Homo sapiens CSN2, Beta-casein

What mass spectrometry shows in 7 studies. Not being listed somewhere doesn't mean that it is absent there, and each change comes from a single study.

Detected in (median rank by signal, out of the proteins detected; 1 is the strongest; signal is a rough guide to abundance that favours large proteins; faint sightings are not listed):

breast milk: rank 2 of 270 (2 studies, 1 to 2)
feces: rank 310 of 610 (1 study)
pheochromocytoma cells: rank 770 of 3600 (1 study)

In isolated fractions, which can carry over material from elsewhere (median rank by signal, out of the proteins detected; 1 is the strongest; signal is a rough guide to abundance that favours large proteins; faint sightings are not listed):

milk, extracellular vesicles: rank 1 of 140 (1 study)
breast milk, milk serum: rank 9 of 200 (1 study)

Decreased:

Inflachromene (5 days) vs untreated [proliferative early-passage human IMR90 lung fibroblasts]: 2.3x (n=3)